# OJ1191_A10.119 (Peptidylprolyl isomerase) in Oryza sativa [Q7F1F2]

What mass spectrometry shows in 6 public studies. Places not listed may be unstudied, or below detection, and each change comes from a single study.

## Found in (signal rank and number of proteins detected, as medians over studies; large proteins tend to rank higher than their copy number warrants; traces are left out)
seedling: #220 of 4200 (1 study)
seed: #380 of 6000 (1 study)
leaf: #450 of 7700 (4 studies, 300 to 640)

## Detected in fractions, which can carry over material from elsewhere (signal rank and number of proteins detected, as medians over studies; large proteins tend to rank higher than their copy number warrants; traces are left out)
leaf sheath, plasma membrane: #490 of 1900 (1 study)
leaf, plasma membrane: #540 of 2000 (1 study)